# VSR4 – Vacuolar-sorting receptor 4 in Arabidopsis thaliana [Q56ZQ3]

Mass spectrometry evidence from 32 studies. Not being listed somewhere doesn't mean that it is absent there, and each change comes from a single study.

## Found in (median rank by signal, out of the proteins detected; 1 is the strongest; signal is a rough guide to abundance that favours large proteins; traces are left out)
• seed | #590 of 7800 (1 study)
• cultured cells | #810 of 5100 (2 studies, 750 to 860)
• dry seed | #660 of 2800 (1 study)
• shoot | #960 of 4800 (2 studies, 890 to 1000)
• root | #1400 of 7100 (4 studies, 160 to 4300)
• leaf epidermis (Arabidopsis thaliana with Fusarium graminearum) | #1200 of 3600 (1 study)
• whole plant | #1500 of 4900 (3 studies, 1300 to 3800)
• leaf | #1300 of 3100 (6 studies, 780 to 1700)
• leaf epidermis | #1600 of 3700 (1 study)
• seedling | #1900 of 4700 (11 studies, middle half 1300 to 2300)

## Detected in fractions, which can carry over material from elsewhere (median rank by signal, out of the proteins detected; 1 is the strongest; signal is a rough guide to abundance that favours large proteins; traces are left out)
• cultured cells, clathrin-coated vesicles | #28 of 3400 (1 study)
• seed, monosomes | #400 of 6300 (1 study)
• leaf, membranes | #380 of 2600 (1 study)
• seed, polysomes | #1400 of 5300 (1 study)

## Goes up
• leaves of 28-day-old Arabidopsis thaliana plants; pNHP1 line vs wild type: 1.5x (n=3)
• leaves of 28-day-old Arabidopsis thaliana plants; pNHP2 line vs wild type: 1.5x (n=3)
• whole Arabidopsis thaliana plants; var1-1 mutant vs wild type, under cold stress at 12 °C: 1.7x (n=3)